== Drosophila melanogaster Sph242 Phenoloxidase-activating factor 2 ==

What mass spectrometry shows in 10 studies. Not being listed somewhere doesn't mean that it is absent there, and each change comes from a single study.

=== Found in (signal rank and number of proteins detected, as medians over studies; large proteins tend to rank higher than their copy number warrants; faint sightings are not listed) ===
• prepupa [no. 1100 of 6900 (1 study)]
• larva [no. 1700 of 5100 (2 studies, 1200 to 2200)]
• head [no. 2200 of 5300 (3 studies, 1500 to 2400)]
• testis [no. 3900 of 5700 (1 study)]

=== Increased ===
• salm knockdown vs wild type, in indirect flight muscles of adult Drosophila melanogaster: 1.7x (n=2)

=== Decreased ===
• P. entomophila infection (6 h) vs uninfected, in dissected guts of adult male Drosophila melanogaster: 2.4x (n=5)
• P. entomophila infection (16 h) vs uninfected, in dissected guts of adult male Drosophila melanogaster: 2x (n=5)

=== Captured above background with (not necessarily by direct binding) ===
• meta-loop anchor L34_A39 DNA vs control DNA pull-down, in DNA pull-downs of in vitro assembled chromatin from Drosophila melanogaster embryo extract incubated with adult head nuclear extract: 2.1x (n=3)
• Golgi Mgat2-TurboID vs cytosolic V5-TurboID, in biotinylated proteins pulled down from larval hemolymph of Drosophila melanogaster expressing a biotin ligase in the fat body: quantified only in Golgi Mgat2-TurboID (n=3)

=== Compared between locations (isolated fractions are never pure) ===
• jump muscle vs flight muscle, in Drosophila melanogaster: 1.6x higher (n=2)